# Postacrosomal sheath WW domain-binding protein (Wbp2nl), Mus musculus

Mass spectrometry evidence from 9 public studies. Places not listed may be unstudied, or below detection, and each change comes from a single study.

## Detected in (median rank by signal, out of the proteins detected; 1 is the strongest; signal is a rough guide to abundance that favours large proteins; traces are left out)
  sperm: #2200 of 4200 (3 studies, 540 to 2400)
  testis: #2900 of 5200 (3 studies, 660 to 3200)
  round spermatids: #3500 of 6100 (2 studies, 2500 to 4500)

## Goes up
  round spermatids vs late diplotene spermatocytes — sorted male germ cells from mouse testis — quantified only in Round spermatids (n=3)

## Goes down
  early pachytene vs zygotene spermatocytes — sorted male germ cells from mouse testis — 2.9x (n=3)
  Mov10l1 conditional knockout vs littermate control — testes of adult mice — 12x (n=5)
  Stra8-Cre Rnu11 (U11 snRNA) knockout vs control — testes of postnatal day 14 mice — 1.6x (n=3)